# Translocating chain-associated membrane protein 1 (TRAM1), Canis lupus [Q01685]

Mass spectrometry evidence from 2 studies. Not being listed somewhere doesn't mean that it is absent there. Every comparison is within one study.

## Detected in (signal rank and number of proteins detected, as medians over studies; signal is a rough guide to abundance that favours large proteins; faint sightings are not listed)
• endothelial colony-forming cells — #3400 of 7200 (1 study)

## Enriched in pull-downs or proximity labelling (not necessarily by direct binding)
• anti-GFP pull-downs from MDCK-C7 cells expressing tagged human claudins or GFP | claudin 10b pull-down vs GFP alone | 2.8-fold (n=4)
• anti-GFP pull-downs from MDCK-C7 cells expressing tagged human claudins or GFP | claudin 12 pull-down vs GFP alone | quantified only in Claudin 12 (n=4)
• anti-GFP pull-downs from MDCK-C7 cells expressing tagged human claudins or GFP | claudin 15 pull-down vs GFP alone | quantified only in Claudin 15 (n=4)
• anti-GFP pull-downs from MDCK-C7 cells expressing tagged human claudins or GFP | claudin 5 pull-down vs GFP alone | quantified only in Claudin 5 (n=4)